== cotW, Spore coat protein W, Bacillus subtilis [Q08310] ==

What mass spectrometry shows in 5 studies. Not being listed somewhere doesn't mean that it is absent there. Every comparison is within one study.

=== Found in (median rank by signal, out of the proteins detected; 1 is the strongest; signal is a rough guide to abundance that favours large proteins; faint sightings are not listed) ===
spores; rank 780 of 1500 (2 studies, 740 to 820)
cultured cells; rank 850 of 1700 (2 studies, 490 to 1200)

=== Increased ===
20 h vs 8 h of biofilm growth, in pellicle biofilm of Bacillus subtilis NCIB 3610: quantified only in 20 h (n=3)
32 h vs 8 h of biofilm growth, in pellicle biofilm of Bacillus subtilis NCIB 3610: quantified only in 32 h (n=3)

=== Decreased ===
ymcA deletion vs wild type, before heat shock, in Bacillus subtilis cultures grown in LB medium at 37 °C: quantified only in WT 0 min (n=3)